**At2g27500, Glucan endo-1,3-beta-glucosidase 14 in Arabidopsis thaliana [Q9ZQG9]**

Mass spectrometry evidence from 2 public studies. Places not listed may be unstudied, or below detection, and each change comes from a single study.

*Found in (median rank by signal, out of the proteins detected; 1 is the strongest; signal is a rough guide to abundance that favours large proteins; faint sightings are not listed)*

whole plant; #3900 of 10000 (1 study)
seedling; #3300 of 5000 (1 study)

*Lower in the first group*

24 h white light vs 0 h (etiolated) — whole seedlings of Arabidopsis thaliana Col-0 grown 3 days in the dark — 1.6-fold (n=3)
72 h white light vs 0 h (etiolated) — whole seedlings of Arabidopsis thaliana Col-0 grown 3 days in the dark — 4-fold (n=3)
96 h white light vs 0 h (etiolated) — whole seedlings of Arabidopsis thaliana Col-0 grown 3 days in the dark — 4.9-fold (n=3)